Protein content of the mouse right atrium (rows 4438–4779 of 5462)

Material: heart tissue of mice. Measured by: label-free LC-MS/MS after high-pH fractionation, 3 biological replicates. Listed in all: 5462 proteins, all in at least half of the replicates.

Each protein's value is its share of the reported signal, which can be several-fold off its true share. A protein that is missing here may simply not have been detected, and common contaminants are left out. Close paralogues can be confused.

Gfod1 (Glucose-fructose oxidoreductase domain-containing protein 1): 3.4 ppm; Sptlc1 (Serine palmitoyltransferase 1): 3.3 ppm; Maea (E3 ubiquitin-protein transferase MAEA): 3.3 ppm; Qtrt1 (Queuine tRNA-ribosyltransferase catalytic subunit 1): 3.3 ppm; Fmr1 (fragile X mental retardation syndrome 1): 3.3 ppm; Pvr (poliovirus receptor): 3.3 ppm; Iglc2 (Ig lambda-2 chain C region): 3.3 ppm; Tbx5 (T-box transcription factor TBX5): 3.3 ppm; Nmi (N-myc-interactor): 3.3 ppm; Tmem41b (Transmembrane protein 41B): 3.3 ppm; Trafd1 (TRAF-type zinc finger domain-containing protein 1): 3.3 ppm; Gabarapl1 (Gamma-aminobutyric acid receptor-associated protein-like 1): 3.3 ppm; D17h6s53e (Uncharacterized protein C6orf47 homolog): 3.3 ppm; Sephs2 (Selenide, water dikinase 2): 3.3 ppm; Exoc6 (exocyst complex component 6): 3.3 ppm; Ube2g2 (Ubiquitin-conjugating enzyme E2 G2): 3.3 ppm; Fhip2a (FHF complex subunit HOOK interacting protein 2A): 3.3 ppm; Hydin (Hydrocephalus-inducing protein): 3.3 ppm.
Pdzd2 (PDZ domain containing 2): 3.3 ppm; Art4 (Ecto-ADP-ribosyltransferase 4): 3.3 ppm; Abtb2 (Ankyrin repeat and BTB/POZ domain-containing protein 2): 3.3 ppm; Rnf31 (E3 ubiquitin-protein ligase RNF31): 3.3 ppm; Tmem35a (Novel acetylcholine receptor chaperone): 3.3 ppm; Tnni1 (Troponin I, slow skeletal muscle): 3.3 ppm; Pigt (GPI-anchor transamidase component PIGT): 3.3 ppm; Nras (neuroblastoma ras oncogene): 3.3 ppm, seen in 2 of 3; Slc4a3 (Anion exchange protein 3): 3.3 ppm; Trrap (transformation/transcription domain-associated protein): 3.2 ppm; Rarres2 (retinoic acid receptor responder (tazarotene induced) 2): 3.2 ppm; G6b (immunoreceptor tyrosine-based inhibitory motif (ITIM) containing platelet receptor): 3.2 ppm; Myo1d (Unconventional myosin-Id): 3.2 ppm, seen in 2 of 3; Tmem14c (Transmembrane protein 14C): 3.2 ppm, seen in 2 of 3; Cggbp1 (CGG triplet repeat-binding protein 1): 3.2 ppm; Mettl2 (tRNA N(3)-cytidine methyltransferase METTL2): 3.2 ppm, seen in 2 of 3; Fmnl1 (Formin-like protein 1): 3.2 ppm; Gfpt1 (Glutamine--fructose-6-phosphate aminotransferase [isomerizing] 1): 3.2 ppm.
Vrk1 (Serine/threonine-protein kinase VRK1): 3.2 ppm; Bnip3l (BCL2/adenovirus E1B 19 kDa protein-interacting protein 3-like): 3.2 ppm; Atp5sl (ATP5S-like): 3.2 ppm; Mvk (Mevalonate kinase): 3.2 ppm; Mcrip1 (Mapk-regulated corepressor-interacting protein 1): 3.2 ppm; Erlin1 (Erlin-1): 3.2 ppm; Plekha2 (Pleckstrin homology domain-containing family A member 2): 3.2 ppm; Inip (SOSS complex subunit C): 3.2 ppm; Kif3b (Kinesin-like protein KIF3B): 3.2 ppm; Farp1 (FERM, ARHGEF and pleckstrin domain-containing protein 1): 3.2 ppm; Sbk3 (Uncharacterized serine/threonine-protein kinase SBK3): 3.2 ppm; Dkc1 (H/ACA ribonucleoprotein complex subunit DKC1): 3.2 ppm; Ric8a (Chaperone Ric-8A): 3.2 ppm; Kdm1a (Lysine-specific histone demethylase 1A): 3.2 ppm; Mtmr9 (Myotubularin-related protein 9): 3.2 ppm; Wdr41 (WD repeat domain 41): 3.2 ppm; Bst1 (bone marrow stromal cell antigen 1): 3.2 ppm, seen in 2 of 3; Cstf1 (Cleavage stimulation factor subunit 1): 3.2 ppm.
Mycbp2 (E3 ubiquitin-protein ligase MYCBP2): 3.2 ppm; Os9 (Protein OS-9): 3.2 ppm; Eln (Elastin): 3.2 ppm, seen in 2 of 3; Rab23 (RAB23, member RAS oncogene family): 3.1 ppm; Trir (Telomerase RNA component interacting RNase): 3.1 ppm; Usp8 (ubiquitin specific peptidase 8): 3.1 ppm; Abi3 (ABI gene family member 3): 3.1 ppm, seen in 2 of 3; Rer1 (Protein RER1): 3.1 ppm; Zng1 (Zinc-regulated GTPase metalloprotein activator 1): 3.1 ppm; Iqgap2 (Ras GTPase-activating-like protein IQGAP2): 3.1 ppm; Fbxo30 (F-box only protein 30): 3.1 ppm; Popdc2 (popeye domain containing 2): 3.1 ppm; Aqr (RNA helicase aquarius): 3.1 ppm; Erc2 (ERC protein 2): 3.1 ppm; Smurf2 (E3 ubiquitin-protein ligase SMURF2): 3.1 ppm, seen in 2 of 3; Habp2 (hyaluronic acid binding protein 2): 3.1 ppm; Itfg1 (T-cell immunomodulatory protein): 3.1 ppm; Ptar1 (protein prenyltransferase alpha subunit repeat containing 1): 3.1 ppm.
Sun1 (SUN domain-containing protein 1): 3.1 ppm; Trim65 (E3 ubiquitin-protein ligase TRIM65): 3.1 ppm; Glyr1 (glyoxylate reductase 1 homolog (Arabidopsis)): 3.1 ppm; Hdac2 (histone deacetylase 2): 3.1 ppm; Smco1 (Single-pass membrane and coiled-coil domain-containing protein 1): 3.1 ppm; Loxl1 (lysyl oxidase-like 1): 3.1 ppm; Ei24 (Etoposide-induced protein 2.4): 3.1 ppm; Xpnpep2 (Xaa-Pro aminopeptidase 2): 3.1 ppm; Letmd1 (LETM1 domain-containing protein 1): 3.1 ppm; Susd2 (Sushi domain-containing protein 2): 3.1 ppm; Nos1ap (Carboxyl-terminal PDZ ligand of neuronal nitric oxide synthase protein): 3.1 ppm; Grwd1 (Glutamate-rich WD repeat-containing protein 1): 3.1 ppm; Igsf8 (immunoglobulin superfamily, member 8): 3.1 ppm; Plin5 (Perilipin-5): 3.1 ppm; Crp (C-reactive protein): 3.1 ppm, seen in 2 of 3; Grk6 (G protein-coupled receptor kinase 6): 3.1 ppm; Wdtc1 (WD and tetratricopeptide repeats protein 1): 3.1 ppm; Ctc1 (CST complex subunit CTC1): 3 ppm.
Wdr6 (tRNA (34-2'-O)-methyltransferase regulator WDR6): 3 ppm; Ncor2 (nuclear receptor co-repressor 2): 3 ppm; Ankzf1 (ankyrin repeat and zinc finger domain containing 1): 3 ppm; Parn (poly(A)-specific ribonuclease (deadenylation nuclease)): 3 ppm; Arhgap10 (Rho GTPase-activating protein 10): 3 ppm, seen in 2 of 3; Mapk8 (Mitogen-activated protein kinase 8): 3 ppm, seen in 2 of 3; Ppp1r37 (Protein phosphatase 1 regulatory subunit 37): 3 ppm; Eif2d (Eukaryotic translation initiation factor 2D): 3 ppm; Emc9 (ER membrane protein complex subunit 9): 3 ppm; Akr1c13 (Aldo-keto reductase family 1 member C13): 3 ppm; Ppm1e (Protein phosphatase 1E): 3 ppm; Efnb1 (Ephrin-B1): 3 ppm; Maco1 (Macoilin): 3 ppm, seen in 2 of 3; Aacs (Acetoacetyl-CoA synthetase): 3 ppm; Sspn (sarcospan): 3 ppm; Cdc42bpa (CDC42 binding protein kinase alpha): 3 ppm; Gga3 (ADP-ribosylation factor-binding protein GGA3): 3 ppm; Tp53bp1 (TP53-binding protein 1): 3 ppm.
Bloc1s1 (Biogenesis of lysosome-related organelles complex 1 subunit 1): 3 ppm, seen in 2 of 3; Lmtk2 (Serine/threonine-protein kinase LMTK2): 3 ppm; Kdm5a (lysine (K)-specific demethylase 5A): 3 ppm, seen in 2 of 3; Hmgcs1 (Hydroxymethylglutaryl-CoA synthase, cytoplasmic): 3 ppm; Bloc1s4 (Biogenesis of lysosome-related organelles complex 1 subunit 4): 3 ppm; Svip (Small VCP/p97-interacting protein): 3 ppm, seen in 2 of 3; Nucks1 (Nuclear ubiquitous casein and cyclin-dependent kinase substrate 1): 3 ppm; Gtf3c1 (General transcription factor 3C polypeptide 1): 3 ppm; Apaf1 (Apoptotic protease-activating factor 1): 3 ppm; B4gat1 (Beta-1,4-glucuronyltransferase 1): 3 ppm; Itpr3 (Inositol 1,4,5-trisphosphate-gated calcium channel ITPR3): 3 ppm; Synrg (Synergin gamma): 3 ppm; Pcdh1 (protocadherin 1): 3 ppm; Proc (Vitamin K-dependent protein C): 3 ppm; Ttc39b (Tetratricopeptide repeat protein 39B): 2.9 ppm; Hacd1 (protein tyrosine phosphatase-like (proline instead of catalytic arginine), member a): 2.9 ppm; Dmxl2 (Dmx-like 2): 2.9 ppm, seen in 2 of 3; Hemk2 (Methyltransferase HEMK2): 2.9 ppm.
Irf2bpl (Probable E3 ubiquitin-protein ligase IRF2BPL): 2.9 ppm; Atg9a (autophagy related 9A): 2.9 ppm; Selenot (Thioredoxin reductase-like selenoprotein T): 2.9 ppm; Tead2 (Transcriptional enhancer factor TEF-4): 2.9 ppm; Fbxw5 (F-box/WD repeat-containing protein 5): 2.9 ppm; B3gat3 (Galactosylgalactosylxylosylprotein 3-beta-glucuronosyltransferase 3): 2.9 ppm; Mif4gd (MIF4G domain-containing protein): 2.9 ppm; Vav1 (Proto-oncogene vav): 2.9 ppm; Daglb (Diacylglycerol lipase-beta): 2.9 ppm; Zbtb7a (Zinc finger and BTB domain-containing protein 7A): 2.9 ppm; Mettl15 (12S rRNA N(4)-cytidine methyltransferase METTL15): 2.9 ppm; Med29 (Mediator of RNA polymerase II transcription subunit 29): 2.9 ppm; Phactr2 (phosphatase and actin regulator 2): 2.9 ppm; Dnajc30 (DnaJ homolog subfamily C member 30, mitochondrial): 2.9 ppm; Larp4 (La ribonucleoprotein domain family, member 4): 2.9 ppm; Rbbp5 (Retinoblastoma-binding protein 5): 2.9 ppm; Exosc10 (Exosome complex component 10): 2.9 ppm; Plpp3 (Phospholipid phosphatase 3): 2.9 ppm.
Dpp8 (Dipeptidyl peptidase 8): 2.9 ppm; Rtf1 (RNA polymerase-associated protein RTF1 homolog): 2.9 ppm, seen in 2 of 3; Thbs3 (Thrombospondin-3): 2.9 ppm; Marcksl1 (MARCKS-related protein): 2.9 ppm; Mvb12a (Multivesicular body subunit 12A): 2.9 ppm; Mrm3 (rRNA methyltransferase 3, mitochondrial): 2.8 ppm; Btd (biotinidase): 2.8 ppm, seen in 2 of 3; Dipk2a (Divergent protein kinase domain 2A): 2.8 ppm; Npm3 (Nucleoplasmin-3): 2.8 ppm; Pawr (PRKC apoptosis WT1 regulator protein): 2.8 ppm; Borcs7 (BLOC-1-related complex subunit 7): 2.8 ppm, seen in 2 of 3; Ranbp10 (RAN binding protein 10): 2.8 ppm; Dym (Dymeclin): 2.8 ppm, seen in 2 of 3; Nfxl1 (nuclear transcription factor, X-box binding-like 1): 2.8 ppm; Lpgat1 (lysophosphatidylglycerol acyltransferase 1): 2.8 ppm; Rbmx (RNA-binding motif protein, X chromosome): 2.8 ppm; Islr (Immunoglobulin superfamily containing leucine-rich repeat protein): 2.8 ppm; Fam177a1 (Protein FAM177A1): 2.8 ppm.
Arhgap21 (Rho GTPase activating protein 21): 2.8 ppm; Sulf2 (Extracellular sulfatase Sulf-2): 2.8 ppm; Prcc (papillary renal cell carcinoma (translocation-associated)): 2.8 ppm; Gpr107 (Protein GPR107): 2.8 ppm; Rad21 (Double-strand-break repair protein rad21 homolog): 2.8 ppm; Bcas2 (Pre-mRNA-splicing factor SPF27): 2.8 ppm; Akap7 (A-kinase anchor protein 7 isoform gamma): 2.8 ppm, seen in 2 of 3; Tgoln1 (Trans-Golgi network integral membrane protein 1): 2.8 ppm; Fbxo7 (F-box only protein 7): 2.8 ppm; Ca14 (Carbonic anhydrase 14): 2.8 ppm; Gpsm3 (G-protein-signaling modulator 3): 2.8 ppm; Cfap36 (Cilia- and flagella-associated protein 36): 2.8 ppm; Atrx (Transcriptional regulator ATRX): 2.8 ppm; Ncbp1 (Nuclear cap-binding protein subunit 1): 2.8 ppm; Homer3 (Homer protein homolog 3): 2.8 ppm; Armc8 (armadillo repeat containing 8): 2.8 ppm; Sat2 (Thialysine N-epsilon-acetyltransferase): 2.8 ppm; Ttc9c (Tetratricopeptide repeat protein 9C): 2.8 ppm.
Ppp4c (Serine/threonine-protein phosphatase 4 catalytic subunit): 2.8 ppm; Ccdc9 (coiled-coil domain containing 9): 2.7 ppm; Map3k5 (Mitogen-activated protein kinase kinase kinase 5): 2.7 ppm, seen in 2 of 3; Ogfod3 (2-oxoglutarate and iron-dependent oxygenase domain-containing protein 3): 2.7 ppm; Rps6ka4 (ribosomal protein S6 kinase, polypeptide 4): 2.7 ppm; Ptgr1 (Prostaglandin reductase 1): 2.7 ppm; Rpusd4 (Pseudouridylate synthase RPUSD4, mitochondrial): 2.7 ppm; Klhdc8b (Kelch domain-containing protein 8B): 2.7 ppm, seen in 2 of 3; Ppih (Peptidyl-prolyl cis-trans isomerase H): 2.7 ppm; Mettl3 (methyltransferase like 3): 2.7 ppm; Clec16a (Protein CLEC16A): 2.7 ppm; Tmem259 (Membralin): 2.7 ppm; Agpat2 (1-acyl-sn-glycerol-3-phosphate acyltransferase beta): 2.7 ppm, seen in 2 of 3; ENSMUSG00000045838 (RIKEN cDNA A430105I19 gene): 2.7 ppm; Prmt3 (Protein arginine N-methyltransferase 3): 2.7 ppm; Hif1an (Hypoxia-inducible factor 1-alpha inhibitor): 2.7 ppm; Gm20441 (predicted gene 20441): 2.7 ppm; Ubr7 (Putative E3 ubiquitin-protein ligase UBR7): 2.7 ppm.
Osbpl6 (oxysterol binding protein-like 6): 2.7 ppm; Tmem9b (Transmembrane protein 9B): 2.7 ppm, seen in 2 of 3; Ube4b (Ubiquitin conjugation factor E4 B): 2.7 ppm, seen in 2 of 3; Mark3 (MAP/microtubule affinity-regulating kinase 3): 2.7 ppm; Itgam (integrin alpha M): 2.7 ppm, seen in 2 of 3; Cend1 (Cell cycle exit and neuronal differentiation protein 1): 2.7 ppm; Lrrc8a (Volume-regulated anion channel subunit LRRC8A): 2.7 ppm; Plgrkt (Plasminogen receptor (KT)): 2.7 ppm; Aldh3a1 (Aldehyde dehydrogenase, dimeric NADP-preferring): 2.7 ppm; Zc3h4 (zinc finger CCCH-type containing 4): 2.7 ppm; Ppm1j (Protein phosphatase 1J): 2.7 ppm; Osbpl3 (Oxysterol-binding protein-related protein 3): 2.7 ppm; Pdgfra (Platelet-derived growth factor receptor alpha): 2.7 ppm; Rbm26 (RNA binding motif protein 26): 2.7 ppm; Deptor (DEP domain-containing mTOR-interacting protein): 2.7 ppm; Tsen34 (tRNA-splicing endonuclease subunit Sen34): 2.7 ppm; C2cd2 (C2 domain-containing protein 2): 2.7 ppm; Arhgef11 (Rho guanine nucleotide exchange factor (GEF) 11): 2.7 ppm.
Pdcl (Phosducin-like protein): 2.7 ppm; ENSMUSG00000020133 (UPF0449 protein C19orf25 homolog): 2.6 ppm; Synj2 (Synaptojanin-2): 2.6 ppm, seen in 2 of 3; Zhx2 (Zinc fingers and homeoboxes protein 2): 2.6 ppm; Ryr3 (ryanodine receptor 3): 2.6 ppm, seen in 2 of 3; Dab2ip (Disabled homolog 2-interacting protein): 2.6 ppm; Cnot3 (CCR4-NOT transcription complex subunit 3): 2.6 ppm; Tprkb (EKC/KEOPS complex subunit Tprkb): 2.6 ppm, seen in 2 of 3; Cdc73 (Parafibromin): 2.6 ppm; Paox (Peroxisomal N(1)-acetyl-spermine/spermidine oxidase): 2.6 ppm; Sirpa (Tyrosine-protein phosphatase non-receptor type substrate 1): 2.6 ppm; Cpd (Carboxypeptidase D): 2.6 ppm; ENSMUSG00000070690 (RIKEN cDNA 5830473C10 gene): 2.6 ppm, seen in 2 of 3; Cog1 (Conserved oligomeric Golgi complex subunit 1): 2.6 ppm; Sp3 (Transcription factor Sp3): 2.6 ppm; Stxbp5 (syntaxin binding protein 5 (tomosyn)): 2.6 ppm; Foxk1 (Forkhead box protein K1): 2.6 ppm; Ikbkb (inhibitor of kappaB kinase beta): 2.6 ppm.
Anapc7 (Anaphase-promoting complex subunit 7): 2.6 ppm; Nrgn (Neurogranin): 2.6 ppm, seen in 2 of 3; Cntf (Ciliary neurotrophic factor): 2.6 ppm, seen in 2 of 3; Gtf2f2 (General transcription factor IIF subunit 2): 2.6 ppm; Tmf1 (TATA element modulatory factor): 2.6 ppm; Cbfb (Core-binding factor subunit beta): 2.6 ppm; Rabgef1 (Rab5 GDP/GTP exchange factor): 2.6 ppm; Cadm1 (Cell adhesion molecule 1): 2.6 ppm, seen in 2 of 3; Marchf5 (E3 ubiquitin-protein ligase MARCHF5): 2.6 ppm; Creg1 (Protein CREG1): 2.6 ppm; Rab6b (Ras-related protein Rab-6B): 2.6 ppm; Elmod2 (ELMO domain-containing protein 2): 2.6 ppm; Znf330 (Zinc finger protein 330): 2.6 ppm; Gpam (Glycerol-3-phosphate acyltransferase 1, mitochondrial): 2.6 ppm, seen in 2 of 3; Tes (testis derived transcript): 2.6 ppm; Tradd (Tumor necrosis factor receptor type 1-associated DEATH domain protein): 2.6 ppm; Bloc1s3 (Biogenesis of lysosome-related organelles complex 1 subunit 3): 2.6 ppm, seen in 2 of 3; Ppp4r1 (protein phosphatase 4, regulatory subunit 1): 2.6 ppm.
Qtrt2 (Queuine tRNA-ribosyltransferase accessory subunit 2): 2.6 ppm; Tbc1d17 (TBC1 domain family member 17): 2.6 ppm; Cdc42ep4 (Cdc42 effector protein 4): 2.6 ppm; Ipo4 (Importin-4): 2.6 ppm, seen in 2 of 3; Slc12a2 (solute carrier family 12, member 2): 2.5 ppm; Tnip1 (TNFAIP3 interacting protein 1): 2.5 ppm; Tle5 (TLE family member 5): 2.5 ppm; Arhgef10l (Rho guanine nucleotide exchange factor 10-like protein): 2.5 ppm; Sf3b4 (Splicing factor 3B subunit 4): 2.5 ppm; Vamp7 (vesicle-associated membrane protein 7): 2.5 ppm; Hsdl1 (Inactive hydroxysteroid dehydrogenase-like protein 1): 2.5 ppm, seen in 2 of 3; Rgl2 (Ral guanine nucleotide dissociation stimulator-like 2): 2.5 ppm; Mtss1 (metastasis suppressor 1): 2.5 ppm; Kif16b (Kinesin-like protein KIF16B): 2.5 ppm; Sptlc2 (Serine palmitoyltransferase 2): 2.5 ppm; Rxrg/Rxra (Retinoic acid receptor RXR-gamma): 2.5 ppm; Derpc (Decreased expression in renal and prostate cancer protein): 2.5 ppm; Ankib1 (Ankyrin repeat and IBR domain-containing protein 1): 2.5 ppm, seen in 2 of 3.
Mttp (Microsomal triglyceride transfer protein large subunit): 2.5 ppm, seen in 2 of 3; Mtif3 (Translation initiation factor IF-3, mitochondrial): 2.5 ppm; Galns (N-acetylgalactosamine-6-sulfatase): 2.5 ppm; Eml4 (echinoderm microtubule associated protein like 4): 2.5 ppm; Hcn4 (Potassium/sodium hyperpolarization-activated cyclic nucleotide-gated channel 4): 2.5 ppm, seen in 2 of 3; Serinc1 (Serine incorporator 1): 2.5 ppm; Cpsf2 (Cleavage and polyadenylation specificity factor subunit 2): 2.5 ppm; Glipr2 (Golgi-associated plant pathogenesis-related protein 1): 2.5 ppm; Champ1 (Chromosome alignment-maintaining phosphoprotein 1): 2.5 ppm; Adgrg1 (Adhesion G-protein coupled receptor G1): 2.5 ppm; Stat2 (signal transducer and activator of transcription 2): 2.5 ppm; Pnn (pinin): 2.5 ppm; Slfn14 (Protein SLFN14): 2.5 ppm, seen in 2 of 3; Clcn7 (H(+)/Cl(-) exchange transporter 7): 2.5 ppm; Ppm1l (Protein phosphatase 1L): 2.5 ppm; Thumpd3 (tRNA (guanine(6)-N(2))-methyltransferase THUMP3): 2.5 ppm; Exosc5 (Exosome complex component RRP46): 2.5 ppm; Ube4a (Ubiquitin conjugation factor E4 A): 2.5 ppm.
Neu3 (Sialidase-3): 2.5 ppm; Poldip3 (Polymerase delta-interacting protein 3): 2.5 ppm; Dhfr (Dihydrofolate reductase): 2.5 ppm; Bad (Bcl2-associated agonist of cell death): 2.5 ppm; CEFIP (Cardiac-enriched FHL2-interacting protein): 2.5 ppm; Nme6 (NME/NM23 nucleoside diphosphate kinase 6): 2.5 ppm, seen in 2 of 3; Trappc2l (Trafficking protein particle complex subunit 2-like protein): 2.4 ppm, seen in 2 of 3; Arhgap12 (Rho GTPase-activating protein 12): 2.4 ppm; Lemd3 (LEM domain containing 3): 2.4 ppm; Ufsp1 (Ufm1-specific protease 1): 2.4 ppm; Supt6h (Transcription elongation factor SPT6): 2.4 ppm; Nudt18 (8-oxo-dGDP phosphatase NUDT18): 2.4 ppm; Kiaa2013 (Uncharacterized protein KIAA2013): 2.4 ppm, seen in 2 of 3; Pnpla2 (Patatin-like phospholipase domain-containing protein 2): 2.4 ppm; Ndufa4l2 (NADH dehydrogenase [ubiquinone] 1 alpha subcomplex subunit 4-like 2): 2.4 ppm; Med30 (Mediator of RNA polymerase II transcription subunit 30): 2.4 ppm, seen in 2 of 3; Sik2 (salt inducible kinase 2): 2.4 ppm, seen in 2 of 3; Nubp1 (Cytosolic Fe-S cluster assembly factor NUBP1): 2.4 ppm.
Ss18 (Protein SSXT): 2.4 ppm; Ptdss1 (Phosphatidylserine synthase 1): 2.4 ppm; Lipt2 (Octanoyl-[acyl-carrier-protein]:protein N-octanoyltransferase LIPT2, mitochondrial): 2.4 ppm; Cyp20a1 (Cytochrome P450 20A1): 2.4 ppm; Pik3ca (Phosphatidylinositol 4,5-bisphosphate 3-kinase catalytic subunit alpha isoform): 2.4 ppm; Casp7 (Caspase-7): 2.4 ppm; Sipa1 (signal-induced proliferation associated gene 1): 2.4 ppm; Gpr108 (Protein GPR108): 2.4 ppm; Tbc1d13 (TBC1 domain family member 13): 2.4 ppm, seen in 2 of 3; Pitpnm1 (Membrane-associated phosphatidylinositol transfer protein 1): 2.4 ppm; Iws1 (Protein IWS1 homolog): 2.4 ppm; Parp9 (Protein mono-ADP-ribosyltransferase PARP9): 2.4 ppm; Fyttd1 (UAP56-interacting factor): 2.4 ppm; Upf2 (Regulator of nonsense transcripts 2): 2.4 ppm; Mepce (7SK snRNA methylphosphate capping enzyme): 2.4 ppm; Sh3pxd2a (SH3 and PX domain-containing protein 2A): 2.4 ppm, seen in 2 of 3; Zfand6 (AN1-type zinc finger protein 6): 2.4 ppm; Kpna2 (Importin subunit alpha-1): 2.4 ppm.
Nagpa (N-acetylglucosamine-1-phosphodiester alpha-N-acetylglucosaminidase): 2.4 ppm; Cdc26 (Anaphase-promoting complex subunit CDC26): 2.4 ppm; Atp2b2 (Plasma membrane calcium-transporting ATPase 2): 2.3 ppm; Plekhf2 (Pleckstrin homology domain-containing family F member 2): 2.3 ppm, seen in 2 of 3; Slc25a35 (Solute carrier family 25 member 35): 2.3 ppm; Gnai1 (Guanine nucleotide-binding protein G(i) subunit alpha-1): 2.3 ppm, seen in 2 of 3; Gtf2b (Transcription initiation factor IIB): 2.3 ppm; Dnaaf5 (Dynein axonemal assembly factor 5): 2.3 ppm; Gemin5 (Gem-associated protein 5): 2.3 ppm; Nop10 (H/ACA ribonucleoprotein complex subunit 3): 2.3 ppm; Mospd2 (motile sperm domain containing 2): 2.3 ppm; Tfb1m (Dimethyladenosine transferase 1, mitochondrial): 2.3 ppm; Nr2f2 (COUP transcription factor 2): 2.3 ppm; Arfrp1 (ADP-ribosylation factor-related protein 1): 2.3 ppm; Nudcd1 (NudC domain containing 1): 2.3 ppm; Wwc2 (Protein WWC2): 2.3 ppm; Pfdn4 (prefoldin 4): 2.3 ppm, seen in 2 of 3; Anapc5 (Anaphase-promoting complex subunit 5): 2.3 ppm.